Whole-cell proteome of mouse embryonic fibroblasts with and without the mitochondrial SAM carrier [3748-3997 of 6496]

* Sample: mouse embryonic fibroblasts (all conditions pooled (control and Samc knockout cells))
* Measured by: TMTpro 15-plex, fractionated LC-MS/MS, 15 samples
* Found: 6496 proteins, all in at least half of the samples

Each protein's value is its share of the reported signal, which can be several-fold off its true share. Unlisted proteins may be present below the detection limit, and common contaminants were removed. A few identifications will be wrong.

Galectin-3-binding protein (Lgals3bp): 54 ppm; WD repeat domain phosphoinositide-interacting protein 4 (Wdr45): 54 ppm; Disks large-associated protein 4 (Dlgap4): 54 ppm; DNA polymerase delta subunit 2 (Pold2): 54 ppm; N-acetyl-D-glucosamine kinase (Nagk): 54 ppm; Zinc finger FYVE domain-containing protein 16 (Zfyve16): 54 ppm; Ubiquitin-fold modifier 1 (Ufm1): 54 ppm; Pre-mRNA-splicing factor CWC25 homolog (Cwc25): 54 ppm; Phosphorylase b kinase regulatory subunit beta (Phkb): 54 ppm; DNA-directed RNA polymerase II subunit GRINL1A (Polr2m): 54 ppm; Tyrosine-protein kinase Yes (Yes1): 54 ppm; Cysteine protease ATG4B (Atg4b): 54 ppm; Ribosomal protein S6 kinase alpha-5 (Rps6ka5): 54 ppm; Hamartin (Tsc1): 54 ppm; Diablo IAP-binding mitochondrial protein (Diablo): 54 ppm; Centrosomal protein 192 (Cep192): 54 ppm; Synaptojanin-1 (Synj1): 54 ppm; Histone-lysine N-methyltransferase EHMT2 (Ehmt2): 54 ppm; Copine-2 (Cpne2): 54 ppm; Microtubule-associated protein RP/EB family member 3 (Mapre3): 54 ppm; Large ribosomal subunit protein P1 (Rplp1): 54 ppm; rRNA-processing protein FCF1 homolog (Fcf1): 54 ppm; Ubiquinone biosynthesis protein COQ9, mitochondrial (Coq9): 54 ppm; Vesicle-associated membrane protein 3 (Vamp3): 54 ppm; Protein N-terminal asparagine amidohydrolase (Ntan1): 53 ppm; Heparan sulfate 2-O-sulfotransferase 1 (Hs2st1): 53 ppm; Glyoxylate reductase/hydroxypyruvate reductase (Grhpr): 53 ppm; Protein C10 (Grcc10): 53 ppm; tRNA (guanine-N(7)-)-methyltransferase non-catalytic subunit WDR4 (Wdr4): 53 ppm; Ragulator complex protein LAMTOR5 (Lamtor5): 53 ppm.
Legumain (Lgmn): 53 ppm; Thioredoxin-related transmembrane protein 2 (Tmx2): 53 ppm; AT-rich interactive domain-containing protein 4B (Arid4b): 53 ppm; Cytokine receptor-like factor 3 (Crlf3): 53 ppm; ATP-binding cassette sub-family C member 4 (Abcc4): 53 ppm; ATP-dependent RNA helicase DHX33 (Dhx33): 53 ppm; COMM domain-containing protein 9 (Commd9): 53 ppm; Interferon-stimulated 20 kDa exonuclease-like 2 (Isg20l2): 53 ppm; Retinoic acid-induced protein 3 (Gprc5a): 53 ppm; Dolichyl-diphosphooligosaccharide--protein glycosyltransferase subunit DAD1 (Dad1): 53 ppm; Large ribosomal subunit protein mL45 (Mrpl45): 53 ppm; Alpha-methylacyl-CoA racemase (Amacr): 53 ppm; Ras-related protein Ral-A (Rala): 53 ppm; Nucleus accumbens-associated protein 1 (Nacc1): 53 ppm; Splicing factor 3B subunit 4 (Sf3b4): 53 ppm; Mediator of RNA polymerase II transcription subunit 22 (Med22): 53 ppm; BCLAF1 and THRAP3 family member 3 (Bclaf3): 53 ppm; RING finger protein unkempt homolog (Unk): 53 ppm; Mitogen-activated protein kinase 8 (Mapk8): 53 ppm; Sentrin-specific protease 7 (Senp7): 53 ppm; Oxysterol-binding protein-related protein 2 (Osbpl2): 53 ppm; SWI/SNF-related matrix-associated actin-dependent regulator of chromatin subfamily D member 3 (Smarcd3): 53 ppm; DNA polymerase epsilon subunit 2 (Pole2): 53 ppm; Secretory carrier-associated membrane protein 1 (Scamp1): 53 ppm; FAST kinase domain-containing protein 4 (Tbrg4): 53 ppm; WW domain-binding protein 2 (Wbp2): 53 ppm; Monocarboxylate transporter 1 (Slc16a1): 53 ppm; GPI-anchor transamidase component GPAA1 (Gpaa1): 53 ppm; Coiled-coil domain-containing protein 43 (Ccdc43): 53 ppm; Wolframin (Wfs1): 53 ppm.
Transcription and mRNA export factor ENY2 (Eny2): 52 ppm; Dehydrogenase/reductase SDR family member 7B (Dhrs7b): 52 ppm; Transcription factor Jun (Jun): 52 ppm; Zinc finger protein 280C (Znf280c): 52 ppm; Calcium/calmodulin-dependent protein kinase kinase 2 (Camkk2): 52 ppm; Mitochondrial import receptor subunit TOM5 homolog (Tomm5): 52 ppm; Dedicator of cytokinesis protein 9 (Dock9): 52 ppm; NADH dehydrogenase [ubiquinone] 1 alpha subcomplex subunit 12 (Ndufa12): 52 ppm; Trafficking protein particle complex subunit 4 (Trappc4): 52 ppm; Ubiquitin-conjugating enzyme E2 variant 3 (Uevld): 52 ppm; Guanine nucleotide-binding protein G(i) subunit alpha-3 (Gnai3): 52 ppm; RNA-binding protein 7 (Rbm7): 52 ppm; Lysosomal acid phosphatase (Acp2): 52 ppm; 26S proteasome non-ATPase regulatory subunit 10 (Psmd10): 52 ppm; DNA topoisomerase 3-beta-1 (Top3b): 52 ppm; Protein CutA (Cuta): 52 ppm; Protein unc-119 homolog B (Unc119b): 52 ppm; RNA-binding protein with multiple splicing 2 (Rbpms2): 52 ppm; Branched-chain alpha-ketoacid dehydrogenase kinase (Bckdk): 52 ppm; Retinol dehydrogenase 13 (Rdh13): 52 ppm; Fasciculation and elongation protein zeta-2 (Fez2): 52 ppm; Synergin gamma (Synrg): 52 ppm; Armadillo repeat-containing protein 1 (Armc1): 52 ppm; Protein SSXT (Ss18): 52 ppm; Runt-related transcription factor 3 (Runx3): 52 ppm; U6 snRNA-associated Sm-like protein LSm1 (Lsm1): 52 ppm; Integrator complex subunit 8 (Ints8): 52 ppm; SRA stem-loop-interacting RNA-binding protein, mitochondrial (Slirp): 52 ppm; GRAM domain-containing protein 4 (Gramd4): 52 ppm; Lysine-specific demethylase 4A (Kdm4a): 52 ppm.
Elongator complex protein 5 (Elp5): 52 ppm; Mitochondrial fission factor (Mff): 52 ppm; Prostaglandin reductase 2 (Ptgr2): 52 ppm; TP53-regulated inhibitor of apoptosis 1 (Triap1): 52 ppm; Glycine cleavage system H protein, mitochondrial (Gcsh): 52 ppm; Lysocardiolipin acyltransferase 1 (Lclat1): 52 ppm; Microtubule-associated protein 1 light chain 3 beta (Map1lc3b): 52 ppm; Pyridoxal kinase (Pdxk): 52 ppm; Protocadherin-19 (Pcdh19): 52 ppm; Double-stranded RNA-specific adenosine deaminase (Adar): 52 ppm; Transport and Golgi organization protein 6 homolog (Tango6): 51 ppm; Ribosyldihydronicotinamide dehydrogenase [quinone] (Nqo2): 51 ppm; Syntenin-1 (Sdcbp): 51 ppm; Inositol polyphosphate 5-phosphatase OCRL (Ocrl): 51 ppm; E3 ubiquitin-protein ligase UHRF2 (Uhrf2): 51 ppm; Thymidine kinase, cytosolic (Tk1): 51 ppm; Histone deacetylase 7 (Hdac7): 51 ppm; Rootletin (Crocc): 51 ppm; CCR4-NOT transcription complex subunit 11 (Cnot11): 51 ppm; Tax1-binding protein 3 (Tax1bp3): 51 ppm; Coiled-coil-helix-coiled-coil-helix domain-containing protein 2 (Chchd2): 51 ppm; GA-binding protein subunit beta-2 (Gabpb2): 51 ppm; Lysine-specific demethylase PHF2 (Phf2): 51 ppm; Nucleolar and spindle-associated protein 1 (Nusap1): 51 ppm; UV excision repair protein RAD23 homolog A (Rad23a): 51 ppm; Non-histone chromosomal protein HMG-17 (Hmgn2): 51 ppm; NADH dehydrogenase [ubiquinone] 1 beta subcomplex subunit 5, mitochondrial (Ndufb5): 51 ppm; Protein NipSnap homolog 2 (Nipsnap2): 51 ppm; BH3-interacting domain death agonist (Bid): 51 ppm; N-terminal Xaa-Pro-Lys N-methyltransferase 1 (Ntmt1): 51 ppm.
Formin-1 (Fmn1): 51 ppm; Ras-related protein Rab-31 (Rab31): 51 ppm; Protein FAM162A (Fam162a): 51 ppm; Mitotic checkpoint serine/threonine-protein kinase BUB1 (Bub1): 51 ppm; Poly(A) RNA polymerase, mitochondrial (Mtpap): 51 ppm; WD repeat domain phosphoinositide-interacting protein 3 (Wdr45b): 51 ppm; Armadillo-like helical domain-containing protein 3 (Armh3): 51 ppm; Uncharacterized protein C9orf40 homolog (Q8VCE4): 51 ppm; Glomulin (Glmn): 51 ppm; Nuclear factor 1 B-type (Nfib): 51 ppm; G-protein coupled receptor-associated protein LMBRD2 (Lmbrd2): 51 ppm; Stromal cell-derived factor 2 (Sdf2): 51 ppm; Mannosyl-oligosaccharide 1,2-alpha-mannosidase IB (Man1a2): 51 ppm; Transmembrane protein 19 (Tmem19): 51 ppm; ARL14 effector protein (Arl14ep): 51 ppm; Protocadherin Fat 4 (Fat4): 51 ppm; Spatacsin (Spg11): 50 ppm; Transcription elongation factor SPT4-B (Supt4h1b/Supt4h1a): 50 ppm; Succinate dehydrogenase cytochrome b560 subunit, mitochondrial (Sdhc): 50 ppm; D-aminoacyl-tRNA deacylase 2 (Dtd2): 50 ppm; Ubiquitin carboxyl-terminal hydrolase 25 (Usp25): 50 ppm; Methyl-CpG-binding protein 2 (Mecp2): 50 ppm; Formylglycine-generating enzyme (Sumf1): 50 ppm; 2-(3-amino-3-carboxypropyl)histidine synthase subunit 2 (Dph2): 50 ppm; Arf-GAP with Rho-GAP domain, ANK repeat and PH domain-containing protein 1 (Arap1): 50 ppm; Integrator complex subunit 14 (Ints14): 50 ppm; Lymphocyte-specific protein 1 (Lsp1): 50 ppm; TOM1-like protein 2 (Tom1l2): 50 ppm; Adenosine 5'-monophosphoramidase HINT2 (Hint2): 50 ppm; Arginine/serine-rich protein PNISR (Pnisr): 50 ppm.
Inner centromere protein (Incenp): 50 ppm; Zinc finger FYVE domain-containing protein 1 (Zfyve1): 50 ppm; Ubiquitin-conjugating enzyme E2 A (Ube2a): 50 ppm; Ubiquitin-like protein 4A (Ubl4a): 50 ppm; Unconventional myosin-IXa (Myo9a): 50 ppm; Formin-binding protein 1 (Fnbp1): 50 ppm; General transcription factor IIIC, polypeptide 3 (Gtf3c3): 50 ppm; Frataxin, mitochondrial (Fxn): 50 ppm; CTD small phosphatase-like protein 2 (Ctdspl2): 50 ppm; N-lysine methyltransferase SMYD2 (Smyd2): 50 ppm; Coiled-coil domain-containing protein 80 (Ccdc80): 50 ppm; CBP80/20-dependent translation initiation factor (Ctif): 50 ppm; Sorbitol dehydrogenase (Sord): 50 ppm; m-AAA protease-interacting protein 1, mitochondrial (Maip1): 50 ppm; Mitochondrial fission 1 protein (Fis1): 50 ppm; CWF19-like protein 2 (Cwf19l2): 50 ppm; Platelet endothelial aggregation receptor 1 (Pear1): 50 ppm; Ribulose-phosphate 3-epimerase (Rpe): 50 ppm; Stromal cell-derived factor 2-like protein 1 (Sdf2l1): 50 ppm; DNA-directed RNA polymerase II subunit RPB4 (Polr2d): 49 ppm; Junctional adhesion molecule C (Jam3): 49 ppm; GPALPP motifs-containing protein 1 (Gpalpp1): 49 ppm; Guanylate-binding protein 2 (Gbp2): 49 ppm; DNA-directed RNA polymerase III subunit RPC2 (Polr3b): 49 ppm; Fibulin-5 (Fbln5): 49 ppm; Serine/threonine-protein kinase RIO3 (Riok3): 49 ppm; Acireductone dioxygenase (Adi1): 49 ppm; Cytoskeleton-associated protein 2-like (Ckap2l): 49 ppm; Procathepsin L (Ctsl): 49 ppm; Putative adenosylhomocysteinase 3 (Ahcyl2): 49 ppm.
Metallothionein-2 (Mt2): 49 ppm; Constitutive coactivator of PPAR-gamma-like protein 2 (Fam120c): 49 ppm; Tetratricopeptide repeat protein 21B (Ttc21b): 49 ppm; Histone acetyltransferase KAT8 (Kat8): 49 ppm; Estradiol 17-beta-dehydrogenase 11 (Hsd17b11): 49 ppm; Probable helicase with zinc finger domain (Helz): 49 ppm; Antiviral innate immune response effector IFIT1 (Ifit1): 49 ppm; Large ribosomal subunit protein mL46 (Mrpl46): 49 ppm; SAP30-binding protein (Sap30bp): 49 ppm; Tetratricopeptide repeat domain 13 (Ttc13): 49 ppm; Pleckstrin homology domain-containing family F member 1 (Plekhf1): 49 ppm; ATP synthase F(1) complex subunit epsilon, mitochondrial (Atp5f1e): 49 ppm; Ral GTPase-activating protein subunit beta (Ralgapb): 49 ppm; Golgi SNAP receptor complex member 2 (Gosr2): 49 ppm; Tubulin alpha-1B chain (Tuba1b): 49 ppm; 3'-5' exoribonuclease HELZ2 (Helz2): 49 ppm; Phosducin-like protein (Pdcl): 49 ppm; B-cell CLL/lymphoma 7 protein family member C (Bcl7c): 49 ppm; U4/U6.U5 small nuclear ribonucleoprotein 27 kDa protein (Snrnp27): 49 ppm; Paired mesoderm homeobox protein 2 (Prrx2): 48 ppm; cAMP-regulated phosphoprotein 19 (Arpp19): 48 ppm; BTB/POZ domain-containing protein KCTD12 (Kctd12): 48 ppm; Uridine diphosphate glucose pyrophosphatase NUDT14 (Nudt14): 48 ppm; DNA replication complex GINS protein PSF2 (Gins2): 48 ppm; Katanin p60 ATPase-containing subunit A1 (Katna1): 48 ppm; Small ribosomal subunit protein bS1m (Mrps28): 48 ppm; Lysosomal phospholipase A and acyltransferase (Pla2g15): 48 ppm; Mitochondrial dicarboxylate carrier (Slc25a10): 48 ppm; Integrator complex subunit 10 (Ints10): 48 ppm; HCLS1-binding protein 3 (Hs1bp3): 48 ppm.
CUGBP Elav-like family member 2 (Celf2): 48 ppm; Ubiquitin-conjugating enzyme E2 J1 (Ube2j1): 48 ppm; Kinetochore-associated protein DSN1 homolog (Dsn1): 48 ppm; Immunity-related GTPase family M protein 1 (Irgm1): 48 ppm; Serine/threonine-protein phosphatase 6 regulatory ankyrin repeat subunit C (Ankrd52): 48 ppm; Parathymosin (Ptms): 48 ppm; Rho GTPase-activating protein 23 (Arhgap23): 48 ppm; Probable leucine--tRNA ligase, mitochondrial (Lars2): 48 ppm; Ecotropic viral integration site 5 protein (Evi5): 48 ppm; Nuclear factor of activated T-cells, cytoplasmic 4 (Nfatc4): 48 ppm; Glycerol-3-phosphate acyltransferase 4 (Gpat4): 48 ppm; U3 small nucleolar ribonucleoprotein protein IMP3 (Imp3): 48 ppm; Regulator of microtubule dynamics protein 1 (Rmdn1): 48 ppm; tRNA (cytosine(72)-C(5))-methyltransferase NSUN6 (Nsun6): 48 ppm; Coactosin-like protein (Cotl1): 48 ppm; F-box only protein 2 (Fbxo2): 48 ppm; General transcription factor IIH subunit 2 (Gtf2h2): 48 ppm; Zinc transporter ZIP10 (Slc39a10): 48 ppm; Nucleolysin TIAR (Tial1): 48 ppm; E3 ubiquitin-protein ligase RNF25 (Rnf25): 48 ppm; Holocytochrome c-type synthase (Hccs): 48 ppm; Metal-response element-binding transcription factor 2 (Mtf2): 48 ppm; Ras-related protein R-Ras (Rras): 48 ppm; Transmembrane emp24 domain-containing protein 1 (Tmed1): 48 ppm; Probable RNA-binding protein EIF1AD (Eif1ad): 48 ppm; Shugoshin 2A (Sgo2a): 47 ppm; Cadherin-13 (Cdh13): 47 ppm; Neuropilin-2 (Nrp2): 47 ppm; Large ribosomal subunit protein mL44 (Mrpl44): 47 ppm; DNA replication complex GINS protein PSF3 (Gins3): 47 ppm.
Sphingolipid delta(4)-desaturase DES1 (Degs1): 47 ppm; Transcriptional adapter 3 (Tada3): 47 ppm; Prostaglandin F2 receptor negative regulator (Ptgfrn): 47 ppm; Protein disulfide isomerase Creld1 (Creld1): 47 ppm; 5-aminolevulinate synthase, non-specific, mitochondrial (Alas1): 47 ppm; Mutated in colorectal cancers (Mcc): 47 ppm; Cytochrome c oxidase subunit 1 (Mtco1): 47 ppm; Nuclear factor of activated T-cells 5 (Nfat5): 47 ppm; Dynactin subunit 6 (Dctn6): 47 ppm; Histone deacetylase 3 (Hdac3): 47 ppm.